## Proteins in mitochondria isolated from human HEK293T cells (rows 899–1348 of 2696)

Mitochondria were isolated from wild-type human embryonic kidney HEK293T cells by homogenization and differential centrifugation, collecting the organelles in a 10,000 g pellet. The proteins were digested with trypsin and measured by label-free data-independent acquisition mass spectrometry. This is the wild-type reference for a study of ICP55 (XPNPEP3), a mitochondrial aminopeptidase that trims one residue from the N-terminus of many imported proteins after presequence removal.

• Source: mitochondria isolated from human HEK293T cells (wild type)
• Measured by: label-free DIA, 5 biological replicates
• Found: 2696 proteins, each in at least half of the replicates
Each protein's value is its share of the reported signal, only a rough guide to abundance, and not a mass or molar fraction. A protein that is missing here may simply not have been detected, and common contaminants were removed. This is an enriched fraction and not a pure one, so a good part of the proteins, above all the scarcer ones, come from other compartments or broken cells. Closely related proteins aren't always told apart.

• NOA1; 0.026%, annotated in: mitochondrion
• EMC2; 0.026%, annotated in: endoplasmic reticulum
• SDHC; 0.026%, annotated in: mitochondrion
• MT-ND5; 0.026%, annotated in: mitochondrion
• PKM; 0.026%, annotated in: cytoplasm and nucleus
• THNSL1; 0.025%
• GFM2; 0.025%, annotated in: mitochondrion
• RPL3; 0.025%, annotated in: nucleus and nucleolus
• TMEM126B; 0.025%, annotated in: mitochondrion
• RTCB; 0.025%, annotated in: nucleus and cytoplasm
• NIPSNAP3A; 0.025%, annotated in: cytoplasm and cytosol
• MRPL57; 0.025%, annotated in: mitochondrion
• POLG2; 0.025%, annotated in: mitochondrion
• ARL2; 0.025%, annotated in: mitochondrion and cytoplasm
• SDF2L1; 0.025%, annotated in: endoplasmic reticulum
• HACL1; 0.025%, annotated in: peroxisome
• HTRA2; 0.025%, annotated in: mitochondrion and endoplasmic reticulum
• DEK; 0.025%, annotated in: nucleus
• SURF1; 0.025%, annotated in: mitochondrion
• TCOF1; 0.025%, annotated in: nucleus and nucleolus
• PREB; 0.025%, annotated in: endoplasmic reticulum and nucleus
• DDX39B; 0.025%, annotated in: nucleus and cytoplasm
• ARL8B; 0.025%, annotated in: late endosome membrane and lysosome
• DDX28; 0.025%, annotated in: nucleus and mitochondrion
• ACSL4; 0.025%, annotated in: mitochondrion and peroxisome
• COMT; 0.025%, annotated in: cytoplasm and cell membrane
• DDRGK1; 0.024%, annotated in: endoplasmic reticulum
• IKBIP; 0.024%, annotated in: endoplasmic reticulum
• NSUN4; 0.024%, annotated in: mitochondrion
• YBEY; 0.024%, annotated in: nucleus
• CADM1; 0.024%, annotated in: cell membrane and synapse
• CHCHD4; 0.024%, annotated in: mitochondrion
• MATR3; 0.024%, annotated in: nucleus
• SLC25A32; 0.024%, annotated in: mitochondrion
• THEM6; 0.024%, annotated in: secreted
• IRS4; 0.024%, annotated in: cell membrane
• MAGT1; 0.024%, annotated in: cell membrane and endoplasmic reticulum
• P4HA1; 0.024%, annotated in: endoplasmic reticulum
• MTPAP; 0.024%, annotated in: cytoplasm and mitochondrion
• CTSD; 0.024%, annotated in: lysosome and melanosome
• PCNT; 0.024%, annotated in: cytoplasm and cytoskeleton
• CBX3; 0.024%, annotated in: nucleus
• MCL1; 0.024%, annotated in: membrane and cytoplasm
• TOP1; 0.024%, annotated in: nucleus and nucleolus
• MYH10; 0.023%, annotated in: cell projection and lamellipodium
• NDUFAF1; 0.023%, annotated in: mitochondrion
• FAR1; 0.023%, annotated in: peroxisome
• ZNF512; 0.023%, annotated in: nucleus
• PDF; 0.023%, annotated in: mitochondrion
• RPS13; 0.023%, annotated in: cytoplasm and nucleus
• BAK1; 0.023%, annotated in: mitochondrion
• UQCC4; 0.023%, annotated in: mitochondrion
• ACSL1; 0.023%, annotated in: mitochondrion and peroxisome
• LAMP2; 0.023%, annotated in: lysosome and endosome membrane
• RANGAP1; 0.023%, annotated in: cytoplasm and nucleus
• RAP1A; 0.023%, annotated in: cell membrane and cytoplasm
• DHRS7; 0.023%, annotated in: endoplasmic reticulum
• SLC25A17; 0.023%, annotated in: cytoplasm and peroxisome
• COX16; 0.023%, annotated in: mitochondrion
• CDK5RAP3; 0.023%, annotated in: endoplasmic reticulum and cytoplasm
• DNLZ; 0.023%, annotated in: mitochondrion
• GTF2B; 0.023%, annotated in: nucleus and chromosome
• STX12; 0.023%, annotated in: endosome membrane and Golgi
• NDUFB7; 0.023%, annotated in: mitochondrion
• ALDH3A2; 0.023%, annotated in: microsome membrane and endoplasmic reticulum
• RAN; 0.023%, annotated in: nucleus and cytoplasm
• NT5C3A; 0.023%, annotated in: cytoplasm and endoplasmic reticulum
• ATPAF2; 0.023%, annotated in: mitochondrion
• GTPBP10; 0.023%, annotated in: nucleus and nucleolus
• ARMCX3; 0.023%, annotated in: mitochondrion and cytoplasm
• H2AC4; 0.023%, annotated in: nucleus and chromosome
• MTERF3; 0.023%, annotated in: mitochondrion
• COX19; 0.023%, annotated in: cytoplasm and cytosol
• ELAVL1; 0.023%, annotated in: cytoplasm and nucleus
• RPS8; 0.023%, annotated in: cytoplasm and membrane
• RPS23; 0.023%, annotated in: cytoplasm and cytosol
• MFN1; 0.023%, annotated in: mitochondrion and cytoplasm
• LACTB2; 0.022%, annotated in: mitochondrion
• FIS1; 0.022%, annotated in: mitochondrion and peroxisome
• COA4; 0.022%, annotated in: mitochondrion
• HNRNPR; 0.022%, annotated in: nucleus and microsome
• SRSF9; 0.022%, annotated in: nucleus
• GNAS; 0.022%, annotated in: cell membrane and apical cell membrane
• NUCB2; 0.022%, annotated in: Golgi and membrane
• GPAA1; 0.022%, annotated in: endoplasmic reticulum
• ODR4; 0.022%, annotated in: membrane
• RDH14; 0.022%
• RPS5; 0.022%, annotated in: cytoplasm and nucleus
• ACTN4; 0.022%, annotated in: nucleus and cytoplasm
• DHTKD1; 0.022%, annotated in: mitochondrion
• RPL19; 0.022%, annotated in: cytoplasm
• RPL13A; 0.022%, annotated in: cytoplasm
• AKR1B1; 0.022%, annotated in: cytoplasm
• NUDT21; 0.022%, annotated in: nucleus and cytoplasm
• ISCA2; 0.022%, annotated in: mitochondrion
• VKORC1L1; 0.022%, annotated in: endoplasmic reticulum
• IPO5; 0.022%, annotated in: cytoplasm and nucleus
• MRPL33; 0.022%, annotated in: mitochondrion
• TM9SF2; 0.022%, annotated in: endosome membrane and Golgi
• EZR; 0.022%, annotated in: apical cell membrane and cell projection
• BNIP1; 0.022%, annotated in: endoplasmic reticulum and mitochondrion
• MRPL51; 0.022%, annotated in: mitochondrion
• BRI3BP; 0.022%, annotated in: mitochondrion
• BPHL; 0.022%, annotated in: mitochondrion
• HMGCL; 0.022%, annotated in: mitochondrion and peroxisome
• EIF4A1; 0.022%, annotated in: cytoplasm and perinuclear region
• COX11; 0.022%, annotated in: mitochondrion
• EFTUD2; 0.022%, annotated in: nucleus
• TUBB3; 0.022%, annotated in: cytoplasm and cytoskeleton
• OXNAD1; 0.022%
• SUOX; 0.022%, annotated in: mitochondrion
• CBR1; 0.022%, annotated in: cytoplasm
• P3H1; 0.021%, annotated in: endoplasmic reticulum and secreted
• PEX5; 0.021%, annotated in: cytoplasm and cytosol
• POTEF; 0.021%, annotated in: cytoplasm and cell cortex
• ALG5; 0.021%, annotated in: endoplasmic reticulum
• EEF2; 0.021%, annotated in: cytoplasm and nucleus
• EEF1G; 0.021%
• SLC25A30; 0.021%, annotated in: mitochondrion
• POLG; 0.021%, annotated in: mitochondrion
• GET3; 0.021%, annotated in: cytoplasm and endoplasmic reticulum
• MAGOHB; 0.021%, annotated in: nucleus
• FTSJ3; 0.021%, annotated in: nucleus and nucleolus
• LYPLAL1; 0.021%, annotated in: cytoplasm and cytosol
• AUH; 0.021%, annotated in: mitochondrion
• RHOG; 0.021%, annotated in: cell membrane
• AGPAT1; 0.021%, annotated in: endoplasmic reticulum
• GUF1; 0.021%, annotated in: mitochondrion
• OSBPL8; 0.021%, annotated in: endoplasmic reticulum and nucleus
• GSTZ1; 0.021%, annotated in: cytoplasm
• RARS2; 0.021%, annotated in: mitochondrion
• NSUN2; 0.021%, annotated in: nucleus and nucleolus
• GUK1; 0.021%, annotated in: photoreceptor inner segment and cytoplasm
• ILVBL; 0.021%, annotated in: endoplasmic reticulum
• SDR39U1; 0.021%
• CSTF2; 0.021%, annotated in: nucleus
• MALSU1; 0.021%, annotated in: mitochondrion
• RPS24; 0.021%, annotated in: cytoplasm and nucleus
• PISD; 0.021%, annotated in: mitochondrion and cytoplasm
• SOAT1; 0.021%, annotated in: endoplasmic reticulum
• CAPN1; 0.021%, annotated in: cytoplasm and cell membrane
• COQ6; 0.021%, annotated in: mitochondrion and Golgi
• HAGH; 0.021%, annotated in: mitochondrion and cytoplasm
• COPA; 0.021%, annotated in: cytoplasm and Golgi
• ACOT8; 0.02%, annotated in: peroxisome
• EMG1; 0.02%, annotated in: nucleus and nucleolus
• RAB11A; 0.02%, annotated in: cell membrane and endosome membrane
• HSD17B8; 0.02%, annotated in: mitochondrion
• EXD2; 0.02%, annotated in: mitochondrion and nucleus
• EPB41L2; 0.02%, annotated in: cytoplasm and cytoskeleton
• ATP13A1; 0.02%, annotated in: endoplasmic reticulum
• CDK5RAP1; 0.02%, annotated in: mitochondrion
• RPL32; 0.02%, annotated in: cytoplasm
• CRTAP; 0.02%, annotated in: secreted and extracellular space
• PYURF; 0.02%, detected in 4 of 5, annotated in: mitochondrion
• ACSS3; 0.02%, detected in 4 of 5, annotated in: mitochondrion
• MTERF4; 0.02%, annotated in: mitochondrion
• TMLHE; 0.02%, annotated in: mitochondrion
• TRAM1; 0.02%, annotated in: endoplasmic reticulum
• GSTP1; 0.02%, annotated in: cytoplasm and mitochondrion
• CAPZA1; 0.02%, annotated in: cytoplasm and cytoskeleton
• XRCC5; 0.02%, annotated in: nucleus and nucleolus
• TP53; 0.02%, annotated in: cytoplasm and nucleus
• RPL30; 0.02%, annotated in: cytoplasm
• ALDOA; 0.02%, annotated in: cytoplasm and myofibril
• TMEM205; 0.02%, annotated in: membrane
• SRRM2; 0.02%, annotated in: nucleus
• TMEM223; 0.02%, annotated in: mitochondrion
• CCT3; 0.02%, annotated in: cytoplasm
• NSF; 0.02%, annotated in: cytoplasm
• LNPK; 0.02%, annotated in: endoplasmic reticulum
• TBL2; 0.02%
• OXSM; 0.02%, annotated in: mitochondrion
• MBLAC2; 0.019%, annotated in: endoplasmic reticulum and cell membrane
• COQ3; 0.019%, annotated in: mitochondrion
• SLC25A40; 0.019%, annotated in: mitochondrion
• NLRX1; 0.019%, annotated in: mitochondrion
• D2HGDH; 0.019%, annotated in: mitochondrion
• ATP6V0D1; 0.019%, annotated in: membrane and lysosome
• KIF2A; 0.019%, annotated in: cytoplasm and cytoskeleton
• QDPR; 0.019%
• RNF138; 0.019%, annotated in: chromosome
• GTF2I; 0.019%, annotated in: cytoplasm and nucleus
• HSCB; 0.019%, annotated in: cytoplasm and mitochondrion
• ACTBL2; 0.019%, annotated in: cytoplasm and cytoskeleton
• SAFB2; 0.019%, annotated in: cytoplasm and nucleus
• LAMP1; 0.019%, annotated in: lysosome and endosome membrane
• FKBP10; 0.019%, annotated in: endoplasmic reticulum
• H1-0; 0.019%, annotated in: nucleus and chromosome
• MYL6; 0.019%
• FDX2; 0.019%, annotated in: mitochondrion
• LSS; 0.019%, annotated in: endoplasmic reticulum
• RER1; 0.019%, annotated in: Golgi
• LCLAT1; 0.019%, annotated in: endoplasmic reticulum
• PRDX6; 0.019%, annotated in: cytoplasm and lysosome
• RNPS1; 0.019%, annotated in: nucleus and cytoplasm
• IARS1; 0.019%, annotated in: cytoplasm and cytosol
• TMEM214; 0.019%, annotated in: endoplasmic reticulum
• U2AF2; 0.019%, annotated in: nucleus
• COQ8B; 0.019%, annotated in: mitochondrion and cytoplasm
• TPM4; 0.019%, annotated in: cytoplasm and cytoskeleton
• TXN2; 0.019%, annotated in: mitochondrion
• SDHAF2; 0.019%, annotated in: mitochondrion
• PXMP2; 0.019%, annotated in: peroxisome
• HTATIP2; 0.019%, annotated in: cytoplasm
• SAR1A; 0.019%, annotated in: endoplasmic reticulum and Golgi
• MRPS18C; 0.019%, annotated in: mitochondrion
• HSP90AB4P; 0.019%, annotated in: cytoplasm
• PARS2; 0.019%, annotated in: mitochondrion
• KPNB1; 0.019%, annotated in: cytoplasm and nucleus
• TM9SF4; 0.019%, annotated in: membrane and Golgi
• LIN7C; 0.019%, annotated in: cell membrane and basolateral cell membrane
• KIAA1191; 0.019%, annotated in: cytoplasm
• PGAM1; 0.019%
• ALDH1A1; 0.019%, annotated in: cytoplasm and cytosol
• BCAS2; 0.019%, annotated in: nucleus and nucleolus
• ACTA1; 0.019%, annotated in: cytoplasm and cytoskeleton
• ARL10; 0.018%
• PDSS2; 0.018%, annotated in: mitochondrion
• PES1; 0.018%, annotated in: nucleus and nucleolus
• CDIPT; 0.018%, annotated in: endoplasmic reticulum and cell membrane
• LMNB2; 0.018%, annotated in: nucleus
• LMNB1; 0.018%, annotated in: nucleus
• CD81; 0.018%, annotated in: cell membrane and basolateral cell membrane
• ACSS1; 0.018%, annotated in: mitochondrion
• ELMOD2; 0.018%
• METTL17; 0.018%, annotated in: mitochondrion
• HSD17B7; 0.018%, annotated in: endoplasmic reticulum
• TXNRD2; 0.018%, annotated in: mitochondrion
• NACA; 0.018%, annotated in: cytoplasm and nucleus
• FLAD1; 0.018%, annotated in: mitochondrion and cytoplasm
• LYN; 0.018%, annotated in: cell membrane and nucleus
• HNRNPH3; 0.018%, annotated in: nucleus
• SNRPD3; 0.018%, annotated in: cytoplasm and cytosol
• TXNDC12; 0.018%, annotated in: endoplasmic reticulum
• ESYT2; 0.018%, annotated in: cell membrane and endoplasmic reticulum
• SSRP1; 0.018%, annotated in: nucleus and nucleolus
• TM9SF3; 0.018%, annotated in: membrane
• ALYREF; 0.018%, annotated in: nucleus and cytoplasm
• SRPRA; 0.018%, annotated in: endoplasmic reticulum
• TMEM115; 0.018%, annotated in: Golgi
• IGF2BP1; 0.018%, annotated in: nucleus and cytoplasm
• SNU13; 0.018%, annotated in: nucleus and nucleolus
• RABL3; 0.018%
• SUPT16H; 0.018%, annotated in: nucleus and chromosome
• PABPC4; 0.018%, annotated in: cytoplasm
• ISCU; 0.018%, annotated in: mitochondrion and cytoplasm
• PTDSS1; 0.018%, annotated in: endoplasmic reticulum
• FUNDC2; 0.018%, annotated in: mitochondrion and nucleus
• RAB13; 0.018%, annotated in: cell membrane and cytoplasmic vesicle membrane
• CFL1; 0.018%, annotated in: nucleus and cytoplasm
• NUBPL; 0.018%, annotated in: mitochondrion
• GALNT2; 0.018%, annotated in: Golgi and secreted
• AAAS; 0.018%, annotated in: nucleus and nuclear pore complex
• EIF4A3; 0.018%, annotated in: nucleus and cytoplasm
• UBXN4; 0.018%, annotated in: endoplasmic reticulum and nucleus
• PLOD1; 0.018%, annotated in: rough endoplasmic reticulum membrane
• MTX3; 0.018%, annotated in: mitochondrion
• SYNGR1; 0.018%, annotated in: cytoplasmic vesicle and secretory vesicle
• PPOX; 0.018%, annotated in: mitochondrion
• SNRPA1; 0.017%, annotated in: nucleus
• SIRT3; 0.017%, annotated in: mitochondrion
• RANBP1; 0.017%
• TMX2; 0.017%, annotated in: endoplasmic reticulum and mitochondrion
• PTCD1; 0.017%, annotated in: mitochondrion
• PHPT1; 0.017%, annotated in: cytoplasm
• EPRS1; 0.017%, annotated in: cytoplasm and cytosol
• ANKLE2; 0.017%, annotated in: endoplasmic reticulum
• TOR1AIP2; 0.017%, annotated in: endoplasmic reticulum and nucleus
• PRKDC; 0.017%, annotated in: nucleus and nucleolus
• MTARC2; 0.017%, annotated in: mitochondrion and peroxisome
• DDX47; 0.017%, annotated in: nucleus and nucleolus
• SNRPB; 0.017%, annotated in: cytoplasm and cytosol
• TEX264; 0.017%, annotated in: endoplasmic reticulum and cytoplasmic vesicle
• PDK2; 0.017%, annotated in: mitochondrion
• TRMT11; 0.017%, annotated in: cytoplasm
• LSG1; 0.017%, annotated in: cytoplasm and endoplasmic reticulum
• ABCF2; 0.017%
• U2AF1; 0.017%, annotated in: nucleus
• ANXA2; 0.017%, annotated in: secreted and extracellular space
• HINT3; 0.017%, annotated in: cytoplasm and nucleus
• DNAJC10; 0.017%, annotated in: endoplasmic reticulum
• GFER; 0.017%, annotated in: mitochondrion and cytoplasm
• HLA-C; 0.017%, annotated in: cell membrane and endoplasmic reticulum
• PRKACA; 0.017%, annotated in: cytoplasm and cell membrane
• SNRNP70; 0.017%, annotated in: nucleus and nucleoplasm
• COA1; 0.017%, annotated in: mitochondrion
• METTL15; 0.017%, annotated in: mitochondrion
• SLC7A1; 0.017%, annotated in: cell membrane
• TRMU; 0.017%, annotated in: mitochondrion
• UQCRH; 0.017%, annotated in: mitochondrion
• CHP1; 0.017%, annotated in: nucleus and cytoplasm
• MESD; 0.017%, annotated in: endoplasmic reticulum
• NOP56; 0.017%, annotated in: nucleus and nucleolus
• TDRKH; 0.017%, annotated in: cytoplasm and mitochondrion
• RAB18; 0.017%, annotated in: endoplasmic reticulum and Golgi
• XRCC6; 0.017%, annotated in: nucleus and chromosome
• HSP90AB3P; 0.016%, annotated in: cytoplasm
• PCBP1; 0.016%, annotated in: nucleus and cytoplasm
• LLGL1; 0.016%, annotated in: early endosome membrane and Golgi
• TRNT1; 0.016%, annotated in: mitochondrion and cytoplasm
• RPS17; 0.016%, annotated in: cytoplasm and nucleus
• FRG1; 0.016%, annotated in: nucleus and cajal body
• LETMD1; 0.016%, annotated in: mitochondrion and nucleus
• PLS3; 0.016%, annotated in: cytoplasm
• CALM1; 0.016%, annotated in: cytoplasm and cytoskeleton
• PDSS1; 0.016%, annotated in: mitochondrion
• BOLA2; 0.016%, annotated in: cytoplasm and nucleus
• STIM1; 0.016%, annotated in: cell membrane and endoplasmic reticulum
• EPB41; 0.016%, annotated in: cytoplasm and cytoskeleton
• SPTLC2; 0.016%, annotated in: endoplasmic reticulum
• RPS2; 0.016%, annotated in: cytoplasm and nucleus
• PEBP1; 0.016%, annotated in: cytoplasm
• NOLC1; 0.016%, annotated in: nucleus and nucleolus
• TMED1; 0.016%, annotated in: cell membrane and endoplasmic reticulum
• FASTKD5; 0.016%, annotated in: mitochondrion
• CDK11B; 0.016%, annotated in: cytoplasm and nucleus
• TRUB1; 0.016%, annotated in: nucleus and cytoplasm
• GLS2; 0.016%, annotated in: mitochondrion
• DBN1; 0.016%, annotated in: cytoplasm and cell projection
• CRAT; 0.016%, annotated in: endoplasmic reticulum and peroxisome
• MPG; 0.016%, annotated in: cytoplasm and mitochondrion
• RACK1; 0.016%, annotated in: cell membrane and cytoplasm
• HEBP1; 0.016%, annotated in: cytoplasm
• PPP2R1A; 0.016%, annotated in: cytoplasm and nucleus
• RAB35; 0.016%, annotated in: cell membrane and membrane
• RPS19; 0.016%, annotated in: cytoplasm and nucleus
• PEX3; 0.016%, annotated in: peroxisome
• MTNAP1; 0.016%, annotated in: mitochondrion
• MIA2; 0.016%, annotated in: endoplasmic reticulum
• PIGS; 0.016%, annotated in: endoplasmic reticulum
• GOLT1B; 0.016%, annotated in: Golgi
• ARMC1; 0.016%, annotated in: cytoplasm and mitochondrion
• TOR1AIP1; 0.016%, annotated in: nucleus
• JAM3; 0.016%, annotated in: cell membrane and cell junction
• HSPA13; 0.016%, annotated in: microsome and endoplasmic reticulum
• ATP2A1; 0.016%, detected in 4 of 5, annotated in: endoplasmic reticulum and sarcoplasmic reticulum membrane
• DCAKD; 0.016%
• PGK1; 0.016%, annotated in: cytoplasm and cytosol
• AUP1; 0.016%, annotated in: endoplasmic reticulum and lipid droplet
• RAP2B; 0.016%, annotated in: recycling endosome membrane
• ACSF2; 0.015%, annotated in: mitochondrion
• RETREG3; 0.015%, annotated in: endoplasmic reticulum
• MRPS12; 0.015%, annotated in: mitochondrion
• ACAD8; 0.015%, annotated in: mitochondrion
• CTNND1; 0.015%, annotated in: cell junction and adherens junction
• MGAT2; 0.015%, annotated in: Golgi
• NUCB1; 0.015%, annotated in: Golgi and cytoplasm
• PICALM; 0.015%, detected in 4 of 5, annotated in: cell membrane and membrane
• MTHFS; 0.015%, annotated in: cytoplasm
• DARS1; 0.015%, annotated in: cytoplasm and cytosol
• DNAJC30; 0.015%, annotated in: mitochondrion
• PET100; 0.015%, annotated in: membrane and mitochondrion
• QARS1; 0.015%, annotated in: cytoplasm and cytosol
• HMOX1; 0.015%, annotated in: endoplasmic reticulum
• RTN3; 0.015%, annotated in: endoplasmic reticulum and Golgi
• WDR75; 0.015%, annotated in: nucleus and nucleolus
• LUC7L2; 0.015%, annotated in: nucleus and nucleoplasm
• SARNP; 0.015%, annotated in: nucleus
• ACOX1; 0.015%, annotated in: peroxisome
• MTHFD1; 0.015%, annotated in: cytoplasm
• NUP107; 0.015%, annotated in: nucleus and nuclear pore complex
• CLN6; 0.015%, annotated in: endoplasmic reticulum
• TMEM38B; 0.015%, annotated in: endoplasmic reticulum
• CROCC; 0.015%, annotated in: cytoplasm and cytoskeleton
• LUC7L; 0.015%
• RTN4IP1; 0.015%, annotated in: mitochondrion
• MGARP; 0.015%, annotated in: mitochondrion
• TRMT61B; 0.015%, annotated in: mitochondrion
• GET1; 0.015%, annotated in: endoplasmic reticulum
• TRIAP1; 0.015%, annotated in: mitochondrion
• SCAMP4; 0.015%, annotated in: membrane
• RPIA; 0.015%
• SET; 0.015%, annotated in: cytoplasm and cytosol
• ALAS1; 0.015%, annotated in: mitochondrion
• MARS1; 0.015%, annotated in: cytoplasm and cytosol
• ABAT; 0.015%, annotated in: mitochondrion
• YWHAZ; 0.015%, annotated in: cytoplasm and melanosome
• CDC5L; 0.015%, annotated in: nucleus and cytoplasm
• SUGCT; 0.015%, annotated in: mitochondrion
• CCDC124; 0.015%, annotated in: cytoplasm and cytoskeleton
• DIRAS2; 0.015%, detected in 4 of 5, annotated in: cell membrane
• STX5; 0.015%, annotated in: endoplasmic reticulum and Golgi
• LARS1; 0.015%, annotated in: cytoplasm
• TOP2B; 0.015%, annotated in: nucleus and nucleolus
• TMEM9; 0.015%, annotated in: lysosome and late endosome membrane
• MICU2; 0.015%, annotated in: mitochondrion
• NIT1; 0.015%, annotated in: mitochondrion and cytoplasm
• TMX3; 0.015%, annotated in: endoplasmic reticulum
• NDUFAF5; 0.015%, annotated in: mitochondrion
• PPA1; 0.015%, annotated in: cytoplasm
• ISCA1; 0.015%, annotated in: mitochondrion
• PIGU; 0.015%, annotated in: endoplasmic reticulum
• TRMT112; 0.015%, annotated in: nucleus and nucleoplasm
• ODF2; 0.015%, annotated in: cytoplasm and cytoskeleton
• IMPDH2; 0.015%, annotated in: cytoplasm and nucleus
• MT-CO1; 0.015%, annotated in: mitochondrion
• DDX18; 0.015%, annotated in: nucleus and nucleolus
• ICMT; 0.015%, annotated in: endoplasmic reticulum
• TARDBP; 0.015%, annotated in: nucleus and cytoplasm
• CPT1A; 0.014%, annotated in: mitochondrion
• ALG8; 0.014%, annotated in: endoplasmic reticulum
• TAGLN2; 0.014%
• HNRNPA0; 0.014%, detected in 4 of 5, annotated in: nucleus
• MCUR1; 0.014%, annotated in: mitochondrion
• SUB1; 0.014%, annotated in: nucleus
• PTGR3; 0.014%, annotated in: peroxisome
• CLYBL; 0.014%, annotated in: mitochondrion
• STX17; 0.014%, annotated in: endoplasmic reticulum and smooth endoplasmic reticulum membrane
• SPR; 0.014%, annotated in: cytoplasm
• SLC25A14; 0.014%, annotated in: mitochondrion
• MTIF3; 0.014%, annotated in: mitochondrion
• FARS2; 0.014%, annotated in: mitochondrion
• MGST1; 0.014%, annotated in: endoplasmic reticulum and mitochondrion
• SARM1; 0.014%, annotated in: cytoplasm and cell projection
• KIF22; 0.014%, annotated in: nucleus and cytoplasm
• DEGS1; 0.014%, annotated in: mitochondrion and endoplasmic reticulum
• ATL3; 0.014%, annotated in: endoplasmic reticulum
• RPS12; 0.014%, annotated in: cytoplasm and nucleus
• USP39; 0.014%, annotated in: nucleus
• RPS21; 0.014%, annotated in: cytoplasm and cytosol
• CDS2; 0.014%, annotated in: endoplasmic reticulum
• SLC16A1; 0.014%, annotated in: cell membrane and basolateral cell membrane
• CDKAL1; 0.014%, annotated in: endoplasmic reticulum
• GOLGA2; 0.014%, annotated in: Golgi and endoplasmic reticulum
• GOLGA5; 0.014%, annotated in: Golgi
• SLC38A2; 0.014%, annotated in: cell membrane
• ADPRS; 0.014%, annotated in: nucleus and cytoplasm
• RPL10; 0.014%, annotated in: cytoplasm
• SELENOF; 0.014%, annotated in: endoplasmic reticulum
• HP1BP3; 0.014%, annotated in: nucleus and chromosome
• PGS1; 0.014%, annotated in: mitochondrion
• SLC27A4; 0.014%, annotated in: endoplasmic reticulum
• RARS1; 0.014%, annotated in: cytoplasm and cytosol
• TMEM14C; 0.014%, annotated in: mitochondrion
• RAB31; 0.014%, annotated in: Golgi and early endosome
• SRSF10; 0.014%, annotated in: nucleus and cytoplasm
• CAT; 0.014%, annotated in: peroxisome
• HSPA6; 0.014%
• RCC1; 0.014%, annotated in: nucleus and chromosome
• TOMM5; 0.014%, detected in 4 of 5, annotated in: mitochondrion
• RAB4A; 0.014%, annotated in: membrane and cytoplasm
• MSRB2; 0.014%, annotated in: mitochondrion
• RSPRY1; 0.014%, annotated in: secreted
• PCBP2; 0.014%, annotated in: nucleus and cytoplasm
• DHRS7B; 0.014%, annotated in: endoplasmic reticulum
• CHTOP; 0.014%, annotated in: nucleus and nucleolus
• MYO1B; 0.014%
• TSPO; 0.014%, annotated in: mitochondrion
• TUBG1; 0.014%, annotated in: cytoplasm and cytoskeleton